## PP_4839 (Membrane protein, putative), Pseudomonas putida [Q88DI6]

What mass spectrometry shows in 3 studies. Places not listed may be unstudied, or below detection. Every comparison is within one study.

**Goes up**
  gacA deletion vs parent strain — engineered Pseudomonas putida KT2440 strain 2162 cells — 4.8× (n=4)
  24 h vs 8 h in tubes — Pseudomonas putida KT2440 engineered strain 2595 — quantified only in tube 24 h (n=3)
  50 uM PQQ vs DMSO, start-phase culture — Pseudomonas putida KT2440 cells — 1.5× (n=4)